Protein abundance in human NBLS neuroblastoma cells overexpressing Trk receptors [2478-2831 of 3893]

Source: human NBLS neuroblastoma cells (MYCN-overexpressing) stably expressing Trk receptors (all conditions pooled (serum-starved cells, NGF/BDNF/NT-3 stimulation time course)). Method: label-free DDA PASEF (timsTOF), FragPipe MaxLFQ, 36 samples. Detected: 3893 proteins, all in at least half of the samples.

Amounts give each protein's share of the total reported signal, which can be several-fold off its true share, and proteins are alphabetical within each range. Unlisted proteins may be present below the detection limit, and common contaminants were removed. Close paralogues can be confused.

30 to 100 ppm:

| Gene | Name |
| --- | --- |
| AARS2 | Alanine--tRNA ligase, mitochondrial |
| ABCF2 | ATP-binding cassette sub-family F member 2 |
| ABHD12 | Lysophosphatidylserine lipase ABHD12 |
| ACADSB | Short/branched chain specific acyl-CoA dehydrogenase, mitochondrial |
| ACBD6 | Acyl-CoA-binding domain-containing protein 6 |
| ACOT9 | Acyl-coenzyme A thioesterase 9, mitochondrial |
| ACSL4 | Long-chain-fatty-acid--CoA ligase 4 |
| AGK | Acylglycerol kinase, mitochondrial |
| AGRN | Agrin |
| AHCTF1 | Protein ELYS |
| AKT1 | RAC-alpha serine/threonine-protein kinase |
| ANAPC7 | Anaphase-promoting complex subunit 7 |
| AP1M1 | AP-1 complex subunit mu-1 |
| AP3B1 | AP-3 complex subunit beta-1 |
| APOOL | MICOS complex subunit MIC27 |
| ARAP3 | Arf-GAP with Rho-GAP domain, ANK repeat and PH domain-containing protein 3 |
| ARFGAP1 | ADP-ribosylation factor GTPase-activating protein 1 |
| ARGLU1 | Arginine and glutamate-rich protein 1 |
| ARIH2 | E3 ubiquitin-protein ligase ARIH2 |
| ARK2N | Protein ARK2N |
| ARMC1 | Armadillo repeat-containing protein 1 |
| ARMC6 | Armadillo repeat-containing protein 6 |
| ASNS | Asparagine synthetase [glutamine-hydrolyzing] |
| ASPSCR1 | Tether containing UBX domain for GLUT4 |
| ATG3 | Ubiquitin-like-conjugating enzyme ATG3 |
| ATP6V1H | V-type proton ATPase subunit H |
| BARGIN | Bargin |
| BCL2 | Apoptosis regulator Bcl-2 |
| BCS1L | Mitochondrial chaperone BCS1 |
| BMS1 | Ribosome biogenesis protein BMS1 homolog |
| BPTF | Nucleosome-remodeling factor subunit BPTF |
| BRI3BP | BRI3-binding protein |
| BYSL | Bystin |
| CADM3 | Cell adhesion molecule 3 |
| CAMLG | Guided entry of tail-anchored proteins factor CAMLG |
| CCNK | Cyclin-K |
| CD2AP | CD2-associated protein |
| CDCA5 | Sororin |
| CDK2AP1 | Cyclin-dependent kinase 2-associated protein 1 |
| CDK4 | Cyclin-dependent kinase 4 |
| CELF2 | CUGBP Elav-like family member 2 |
| CENPB | Major centromere autoantigen B |
| CENPF | Centromere protein F |
| CEP97 | Centrosomal protein of 97 kDa |
| CERS6 | Ceramide synthase 6 |
| CHD3 | Chromodomain-helicase-DNA-binding protein 3 |
| CLCC1 | Chloride channel CLIC-like protein 1 |
| CLIP1 | CAP-Gly domain-containing linker protein 1 |
| CLPB | Mitochondrial disaggregase |
| CLTCL1 | Clathrin heavy chain 2 |
| CMSS1 | Protein CMSS1 |
| CNOT10 | CCR4-NOT transcription complex subunit 10 |
| COASY | Bifunctional coenzyme A synthase |
| COL1A1 | Collagen alpha-1(I) chain |
| COPG2 | Coatomer subunit gamma-2 |
| COQ8B | Atypical kinase COQ8B, mitochondrial |
| CPSF4 | Cleavage and polyadenylation specificity factor subunit 4 |
| CSNK1A1 | Casein kinase I isoform alpha |
| CTPS2 | CTP synthase 2 |
| CTSA | Lysosomal protective protein |
| CTSC | Dipeptidyl peptidase 1 |
| CUL2 | Cullin-2 |
| CWC22 | Pre-mRNA-splicing factor CWC22 homolog |
| CYFIP2 | Cytoplasmic FMR1-interacting protein 2 |
| DACH1 | Dachshund homolog 1 |
| DCUN1D1 | DCN1-like protein 1 |
| DDB2 | DNA damage-binding protein 2 |
| DDX20 | Probable ATP-dependent RNA helicase DDX20 |
| DDX24 | ATP-dependent RNA helicase DDX24 |
| DDX41 | Probable ATP-dependent RNA helicase DDX41 |
| DDX51 | ATP-dependent RNA helicase DDX51 |
| DDX54 | ATP-dependent RNA helicase DDX54 |
| DIMT1 | Dimethyladenosine transferase |
| DLAT | Dihydrolipoyllysine-residue acetyltransferase component of pyruvate dehydrogenase complex, mitochondrial |
| DNAJC3 | DnaJ homolog subfamily C member 3 |
| DNM1 | Dynamin-1 |
| DROSHA | Ribonuclease 3 |
| DUSP3 | Dual specificity protein phosphatase 3 |
| EAPP | E2F-associated phosphoprotein |
| ECI2 | Enoyl-CoA delta isomerase 2 |
| ECPAS | Proteasome adapter and scaffold protein ECM29 |
| EEFSEC | Selenocysteine-specific elongation factor |
| EHD1 | EH domain-containing protein 1 |
| EHD3 | EH domain-containing protein 3 |
| EHMT2 | Histone-lysine N-methyltransferase EHMT2 |
| EIF1AD | Probable RNA-binding protein EIF1AD |
| EIF3F | Eukaryotic translation initiation factor 3 subunit F |
| EIF4E2 | Eukaryotic translation initiation factor 4E type 2 |
| ELAC2 | Zinc phosphodiesterase ELAC protein 2 |
| EMC7 | Endoplasmic reticulum membrane protein complex subunit 7 |
| EP300 | Histone acetyltransferase p300 |
| EPS15L1 | Epidermal growth factor receptor substrate 15-like 1 |
| ERCC3 | General transcription and DNA repair factor IIH helicase/translocase subunit XPB |
| ERGIC1 | Endoplasmic reticulum-Golgi intermediate compartment protein 1 |
| EXOC2 | Exocyst complex component 2 |
| EXTL2 | Exostosin-like 2 |
| FADS1 | Acyl-CoA (8-3)-desaturase |
| FAF1 | FAS-associated factor 1 |
| FAH | Fumarylacetoacetase |
| FAHD2A | Oxaloacetate tautomerase FAHD2A, mitochondrial |
| FAR1 | Fatty acyl-CoA reductase 1 |
| FASTKD2 | FAST kinase domain-containing protein 2, mitochondrial |
| FASTKD5 | FAST kinase domain-containing protein 5, mitochondrial |
| FEM1B | Protein fem-1 homolog B |
| FKBP2 | Peptidyl-prolyl cis-trans isomerase FKBP2 |
| FLAD1 | FAD synthase |
| FMNL2 | Formin-like protein 2 |
| FN3K | Fructosamine-3-kinase |
| FN3KRP | Ketosamine-3-kinase |
| FNDC3A | Fibronectin type-III domain-containing protein 3A |
| FOXK1 | Forkhead box protein K1 |
| FTSJ1 | tRNA (cytidine(32)/guanosine(34)-2'-O)-methyltransferase |
| GABARAPL2 | Gamma-aminobutyric acid receptor-associated protein-like 2 |
| GALNT1 | Polypeptide N-acetylgalactosaminyltransferase 1 |
| GAPVD1 | GTPase-activating protein and VPS9 domain-containing protein 1 |
| GATM | Glycine amidinotransferase, mitochondrial |
| GBF1 | Golgi-specific brefeldin A-resistance guanine nucleotide exchange factor 1 |
| GGA1 | ADP-ribosylation factor-binding protein GGA1 |
| GGA2 | ADP-ribosylation factor-binding protein GGA2 |
| GNA13 | Guanine nucleotide-binding protein subunit alpha-13 |
| GNG12 | Guanine nucleotide-binding protein G(I)/G(S)/G(O) subunit gamma-12 |
| GOLIM4 | Golgi integral membrane protein 4 |
| GPATCH4 | G patch domain-containing protein 4 |
| GPC2 | Glypican-2 |
| GSTK1 | Glutathione S-transferase kappa 1 |
| GSTM2 | Glutathione S-transferase Mu 2 |
| GSTZ1 | Maleylacetoacetate isomerase |
| H2AX | Histone H2AX |
| HARS2 | Histidine--tRNA ligase, mitochondrial |
| HEBP1 | Heme-binding protein 1 |
| HEXA | Beta-hexosaminidase subunit alpha |
| HEXIM1 | Protein HEXIM1 |
| HLA-A | HLA class I histocompatibility antigen, A alpha chain |
| HMG20A | High mobility group protein 20A |
| HPF1 | Histone PARylation factor 1 |
| IKBIP | Inhibitor of nuclear factor kappa-B kinase-interacting protein |
| ILK | Scaffold protein ILK |
| ILKAP | Integrin-linked kinase-associated serine/threonine phosphatase 2C |
| IMP3 | U3 small nucleolar ribonucleoprotein protein IMP3 |
| INTS1 | Integrator complex subunit 1 |
| INTS7 | Integrator complex subunit 7 |
| IPO4 | Importin-4 |
| ISCA1 | Iron-sulfur cluster assembly 1 homolog, mitochondrial |
| ITGAV | Integrin alpha-V |
| ITPR2 | Inositol 1,4,5-trisphosphate-gated calcium channel ITPR2 |
| KAT8 | Histone acetyltransferase KAT8 |
| KHDC4 | KH homology domain-containing protein 4 |
| KIF3A | Kinesin-like protein KIF3A |
| LAGE3 | EKC/KEOPS complex subunit LAGE3 |
| LAMTOR3 | Ragulator complex protein LAMTOR3 |
| LAMTOR5 | Ragulator complex protein LAMTOR5 |
| LANCL2 | LanC-like protein 2 |
| LARP4 | La-related protein 4 |
| LARP4B | La-related protein 4B |
| LDB1 | LIM domain-binding protein 1 |
| LGALS3BP | Galectin-3-binding protein |
| LIMS1 | LIM and senescent cell antigen-like-containing domain protein 1 |
| LPCAT1 | Lysophosphatidylcholine acyltransferase 1 |
| LRRC57 | Leucine-rich repeat-containing protein 57 |
| LRRFIP2 | Leucine-rich repeat flightless-interacting protein 2 |
| LRWD1 | Leucine-rich repeat and WD repeat-containing protein 1 |
| MAPK1 | Mitogen-activated protein kinase 1 |
| MAPK8IP3 | C-Jun-amino-terminal kinase-interacting protein 3 |
| MAPRE3 | Microtubule-associated protein RP/EB family member 3 |
| MCCC1 | Methylcrotonoyl-CoA carboxylase subunit alpha, mitochondrial |
| MED28 | Mediator of RNA polymerase II transcription subunit 28 |
| MED29 | Mediator of RNA polymerase II transcription subunit 29 |
| METTL1 | tRNA (guanine-N(7)-)-methyltransferase |
| MFF | Mitochondrial fission factor |
| MFN1 | Mitofusin-1 |
| MMUT | Methylmalonyl-CoA mutase, mitochondrial |
| MON2 | Protein MON2 homolog |
| MORC2 | ATPase MORC2 |
| MPHOSPH6 | M-phase phosphoprotein 6 |
| MPHOSPH8 | M-phase phosphoprotein 8 |
| MRC2 | C-type mannose receptor 2 |
| MRPL42 | Large ribosomal subunit protein mL42 |
| MRPL48 | Large ribosomal subunit protein mL48 |
| MRPL51 | Large ribosomal subunit protein mL51 |
| MRPS11 | Small ribosomal subunit protein uS11m |
| MRPS14 | Small ribosomal subunit protein uS14m |
| MRPS33 | Small ribosomal subunit protein mS33 |
| MTMR6 | Phosphatidylinositol-3,5-bisphosphate 3-phosphatase MTMR6 |
| MYO1D | Unconventional myosin-Id |
| MYO5A | Unconventional myosin-Va |
| NCBP3 | Nuclear cap-binding protein subunit 3 |
| NDUFB7 | NADH dehydrogenase [ubiquinone] 1 beta subcomplex subunit 7 |
| NDUFB8 | NADH dehydrogenase [ubiquinone] 1 beta subcomplex subunit 8, mitochondrial |
| NDUFC2 | NADH dehydrogenase [ubiquinone] 1 subunit C2 |
| NEMF | Ribosome quality control complex subunit NEMF |
| NKRF | NF-kappa-B-repressing factor |
| NME2P1 | Putative nucleoside diphosphate kinase |
| NOL12 | Nucleolar protein 12 |
| NOL8 | Nucleolar protein 8 |
| NR2C2AP | Nuclear receptor 2C2-associated protein |
| NRP1 | Neuropilin-1 |
| NUFIP2 | FMR1-interacting protein NUFIP2 |
| NUMB | Protein numb homolog |
| NUP85 | Nuclear pore complex protein Nup85 |
| OCRL | Inositol polyphosphate 5-phosphatase OCRL |
| OGFOD1 | Prolyl 3-hydroxylase OGFOD1 |
| ORC2 | Origin recognition complex subunit 2 |
| P4HA1 | Prolyl 4-hydroxylase subunit alpha-1 |
| P4HA2 | Prolyl 4-hydroxylase subunit alpha-2 |
| PALM | Paralemmin-1 |
| PANK4 | 4'-phosphopantetheine phosphatase |
| PARD3 | Partitioning defective 3 homolog |
| PARVB | Beta-parvin |
| PBXIP1 | Pre-B-cell leukemia transcription factor-interacting protein 1 |
| PCCB | Propionyl-CoA carboxylase beta chain, mitochondrial |
| PCF11 | Pre-mRNA cleavage complex 2 protein Pcf11 |
| PCIF1 | mRNA (2'-O-methyladenosine-N(6)-)-methyltransferase |
| PDE4B | 3',5'-cyclic-AMP phosphodiesterase 4B |
| PDIA5 | Protein disulfide-isomerase A5 |
| PDP1 | [Pyruvate dehydrogenase [acetyl-transferring]]-phosphatase 1, mitochondrial |
| PEF1 | Peflin |
| PEX16 | Peroxisomal membrane protein PEX16 |
| PFDN1 | Prefoldin subunit 1 |
| PGM2L1 | Glucose 1,6-bisphosphate synthase |
| PHC1 | Polyhomeotic-like protein 1 |
| PHF14 | PHD finger protein 14 |
| PIGT | GPI-anchor transamidase component PIGT |
| PIK3R4 | Phosphoinositide 3-kinase regulatory subunit 4 |
| PKN1 | Serine/threonine-protein kinase N1 |
| PLCG1 | 1-phosphatidylinositol 4,5-bisphosphate phosphodiesterase gamma-1 |
| PLOD3 | Multifunctional procollagen lysine hydroxylase and glycosyltransferase LH3 |
| PLS1 | Plastin-1 |
| PNPLA6 | Patatin-like phospholipase domain-containing protein 6 |
| POLR2J | DNA-directed RNA polymerase II subunit RPB11-a |
| POLR3D | DNA-directed RNA polymerase III subunit RPC4 |
| PPA2 | Inorganic pyrophosphatase 2, mitochondrial |
| PPDPF | Pancreatic progenitor cell differentiation and proliferation factor |
| PPIG | Peptidyl-prolyl cis-trans isomerase G |
| PPP1R2 | Protein phosphatase inhibitor 2 |
| PPP6R1 | Serine/threonine-protein phosphatase 6 regulatory subunit 1 |
| PRAME | Melanoma antigen preferentially expressed in tumors |
| PRKCA | Protein kinase C alpha type |
| PROX1 | Prospero homeobox protein 1 |
| PSMG1 | Proteasome assembly chaperone 1 |
| PUS7 | Pseudouridylate synthase 7 homolog |
| PWP1 | Periodic tryptophan protein 1 homolog |
| RAB39A | Ras-related protein Rab-39A |
| RAB39B | Ras-related protein Rab-39B |
| RAB3C | Ras-related protein Rab-3C |
| RAB5C | Ras-related protein Rab-5C |
| RABGGTA | Geranylgeranyl transferase type-2 subunit alpha |
| RAD21 | Double-strand-break repair protein rad21 homolog |
| RALB | Ras-related protein Ral-B |
| RASA1 | Ras GTPase-activating protein 1 |
| RAVER1 | Ribonucleoprotein PTB-binding 1 |
| RB1 | Retinoblastoma-associated protein |
| RBBP6 | E3 ubiquitin-protein ligase RBBP6 |
| RBM15B | Putative RNA-binding protein 15B |
| RBM26 | RNA-binding protein 26 |
| RBM33 | RNA-binding protein 33 |
| RBM34 | RNA-binding protein 34 |
| RBM5 | RNA-binding protein 5 |
| RP2 | Protein XRP2 |
| RPF1 | Ribosome production factor 1 |
| RPL36AL | Ribosomal protein eL42-like |
| RTF2 | Replication termination factor 2 |
| SAP130 | Histone deacetylase complex subunit SAP130 |
| SAP30BP | SAP30-binding protein |
| SCAF11 | Protein SCAF11 |
| SCAF8 | SR-related and CTD-associated factor 8 |
| SDCBP | Syntenin-1 |
| SDHB | Succinate dehydrogenase [ubiquinone] iron-sulfur subunit, mitochondrial |
| SEC16A | Protein transport protein Sec16A |
| SEC23IP | SEC23-interacting protein |
| SELENOI | Ethanolaminephosphotransferase 1 |
| SETD3 | Actin-histidine N-methyltransferase |
| SFXN4 | Sideroflexin-4 |
| SHTN1 | Shootin-1 |
| SLC39A10 | Zinc transporter ZIP10 |
| SLC4A1AP | Kanadaptin |
| SLC7A1 | High affinity cationic amino acid transporter 1 |
| SMIM13 | Small integral membrane protein 13 |
| SNRPA1 | U2 small nuclear ribonucleoprotein A' |
| SOD2 | Superoxide dismutase [Mn], mitochondrial |
| SPART | Spartin |
| SPC24 | Kinetochore protein Spc24 |
| SPIN1 | Spindlin-1 |
| SPRYD7 | SPRY domain-containing protein 7 |
| SPTLC2 | Serine palmitoyltransferase 2 |
| SQLE | Squalene monooxygenase |
| SRI | Sorcin |
| SRM | Spermidine synthase |
| SST | Somatostatin |
| STX12 | Syntaxin-12 |
| STX5 | Syntaxin-5 |
| SUGP1 | SURP and G-patch domain-containing protein 1 |
| SUMF2 | Inactive C-alpha-formylglycine-generating enzyme 2 |
| SURF6 | Surfeit locus protein 6 |
| SYF2 | Pre-mRNA-splicing factor SYF2 |
| SZRD1 | SUZ RNA-binding domain-containing |
| TADA1 | Transcriptional adapter 1 |
| TAF6 | Transcription initiation factor TFIID subunit 6 |
| TCF3 | Transcription factor E2-alpha |
| TDP2 | Tyrosyl-DNA phosphodiesterase 2 |
| TEAD1 | Transcriptional enhancer factor TEF-1 |
| TFB1M | Dimethyladenosine transferase 1, mitochondrial |
| THNSL1 | Threonine synthase-like 1 |
| THOC1 | THO complex subunit 1 |
| THUMPD3 | tRNA (guanine(6)-N(2))-methyltransferase THUMP3 |
| TIMMDC1 | Complex I assembly factor TIMMDC1, mitochondrial |
| TKFC | Triokinase/FMN cyclase |
| TM9SF2 | Transmembrane 9 superfamily member 2 |
| TMEM165 | Putative divalent cation/proton antiporter TMEM165 |
| TMEM209 | Transmembrane protein 209 |
| TMEM30A | Cell cycle control protein 50A |
| TMOD1 | Tropomodulin-1 |
| TMOD2 | Tropomodulin-2 |
| TMX3 | Protein disulfide-isomerase TMX3 |
| TNKS1BP1 | 182 kDa tankyrase-1-binding protein |
| TNPO3 | Transportin-3 |
| TOM1 | Target of Myb1 membrane trafficking protein |
| TRIM24 | Transcription intermediary factor 1-alpha |
| TRIP4 | Activating signal cointegrator 1 |
| TRMT11 | tRNA (guanine(10)-N(2))-methyltransferase TRMT11 |
| TRMT61A | tRNA (adenine(58)-N(1))-methyltransferase catalytic subunit TRMT61A |
| TSR1 | Pre-rRNA-processing protein TSR1 homolog |
| TST | Thiosulfate sulfurtransferase |
| UBAP2 | Ubiquitin-associated protein 2 |
| UBE2S | Ubiquitin-conjugating enzyme E2 S |
| UCHL5 | Ubiquitin carboxyl-terminal hydrolase isozyme L5 |
| UFSP2 | Ufm1-specific protease 2 |
| UNC119B | Protein unc-119 homolog B |
| UQCC1 | Ubiquinol-cytochrome c reductase complex assembly factor 1 |
| USP22 | Ubiquitin carboxyl-terminal hydrolase 22 |
| USP24 | Ubiquitin carboxyl-terminal hydrolase 24 |
| USP48 | Ubiquitin carboxyl-terminal hydrolase 48 |
| UTP20 | Small subunit processome component 20 homolog |
| UTP25 | U3 small nucleolar RNA-associated protein 25 homolog |
| VAV2 | Guanine nucleotide exchange factor VAV2 |
| VPS16 | Vacuolar protein sorting-associated protein 16 homolog |
| VPS18 | Vacuolar protein sorting-associated protein 18 homolog |
| WAPL | Wings apart-like protein homolog |
| WASHC5 | WASH complex subunit 5 |
| WDFY1 | WD repeat and FYVE domain-containing protein 1 |
| WDR26 | WD repeat-containing protein 26 |
| WDR45 | WD repeat domain phosphoinositide-interacting protein 4 |
| WDR45B | WD repeat domain phosphoinositide-interacting protein 3 |
| WDR77 | Methylosome protein WDR77 |
| WTAP | Pre-mRNA-splicing regulator WTAP |
| XPOT | Exportin-T |
| XPR1 | Solute carrier family 53 member 1 |
| YJU2 | Splicing factor YJU2 |
| YKT6 | Synaptobrevin homolog YKT6 |
| ZC3HAV1L | Zinc finger CCCH-type antiviral protein 1-like |
| ZMYM3 | Zinc finger MYM-type protein 3 |
| ZNF24 | Zinc finger protein 24 |
| ZNF566 | Zinc finger protein 566 |
| ZNF609 | Zinc finger protein 609 |
| ZRANB2 | Zinc finger Ran-binding domain-containing protein 2 |